Title: TUBB (Tubulin beta chain) in Macaca fascicularis

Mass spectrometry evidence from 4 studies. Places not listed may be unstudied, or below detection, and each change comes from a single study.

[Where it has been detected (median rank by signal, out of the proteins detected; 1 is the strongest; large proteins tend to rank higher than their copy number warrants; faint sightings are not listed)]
cerebral cortex — #410 of 5300 (1 study)
spinal cord — #510 of 5200 (1 study)
liver — #720 of 4300 (1 study)
sperm — #570 of 1500 (1 study)

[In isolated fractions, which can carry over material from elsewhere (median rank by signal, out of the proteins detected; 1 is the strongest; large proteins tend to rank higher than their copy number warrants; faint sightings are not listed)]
cerebral cortex, synaptosomes — #88 of 7900 (1 study)